Title: Rattus norvegicus Stx2 (Syntaxin-2) [P50279]

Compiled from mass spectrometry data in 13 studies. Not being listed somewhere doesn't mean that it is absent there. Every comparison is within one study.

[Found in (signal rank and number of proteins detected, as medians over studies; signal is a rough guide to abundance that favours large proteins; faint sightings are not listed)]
- blood: no. 290 of 1400 (1 study)
- glomerulus: no. 1400 of 6200 (1 study)
- kidney tubules: no. 2400 of 5900 (1 study)
- oligodendrocyte precursor cells: no. 1900 of 3400 (1 study)
- trigeminal ganglion: no. 2300 of 4800 (1 study)
- heart: no. 2800 of 5400 (2 studies, 2200 to 3400)
- cultured neuronal cells: no. 3100 of 6300 (1 study)
- right atrium: no. 3400 of 5700 (1 study)
- left atrium: no. 3400 of 5600 (1 study)
- neurointermediate lobe of pituitary: no. 4000 of 7300 (2 studies, 3600 to 4500)
- left ventricle: no. 3500 of 5400 (1 study)
- INS-1E cells: no. 4900 of 10000 (1 study)
- NR8383 cells: no. 3800 of 6000 (1 study)
- right ventricle: no. 3600 of 5300 (1 study)

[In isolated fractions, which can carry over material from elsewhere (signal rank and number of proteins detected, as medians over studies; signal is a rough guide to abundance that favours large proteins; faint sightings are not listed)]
- L6 myoblasts, membranes: no. 540 of 6200 (1 study)
- INS-1E cells, nucleus: no. 2500 of 9300 (1 study)

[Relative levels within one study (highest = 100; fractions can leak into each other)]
- fractions of INS-1E cells: nucleus 100, membranes 37, whole 34

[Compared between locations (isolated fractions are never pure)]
- nucleus vs total lysate [Rattus norvegicus INS-1E cells]: 2.8× higher (n=3)
- tubules vs glomeruli, after ex vivo perifusion [Rattus norvegicus]: 2.7× lower (n=3)